Title: Aedes aegypti 5574015 (Troponin I)

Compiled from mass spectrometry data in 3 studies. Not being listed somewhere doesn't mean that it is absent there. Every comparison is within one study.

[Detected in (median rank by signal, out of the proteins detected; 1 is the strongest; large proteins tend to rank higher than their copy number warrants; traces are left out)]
* midgut	#260 of 2900 (1 study)
* larva	#440 of 860 (1 study)
* testis (Aedes aegypti with Wolbachia pipientis)	#830 of 2400 (1 study)

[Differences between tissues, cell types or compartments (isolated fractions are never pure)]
* early embryo vs testis [Aedes aegypti]: quantified only in testis (n=3)